**Zea mays CYP Peptidyl-prolyl cis-trans isomerase**

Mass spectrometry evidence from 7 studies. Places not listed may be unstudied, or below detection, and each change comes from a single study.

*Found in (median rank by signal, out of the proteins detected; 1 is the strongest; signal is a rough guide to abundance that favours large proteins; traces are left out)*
  leaf (Zea mays with Bipolaris maydis)	#14 of 680 (1 study)
  root	#73 of 3100 (2 studies, 27 to 120)
  leaf	#280 of 1200 (1 study)

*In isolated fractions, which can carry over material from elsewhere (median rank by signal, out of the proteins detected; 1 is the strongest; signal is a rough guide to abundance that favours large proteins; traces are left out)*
  leaf, depleted of abundant proteins	#38 of 2100 (1 study)
  root, soluble fraction	#45 of 1100 (1 study)
  root apoplast, apoplastic fluid	#200 of 1200 (1 study)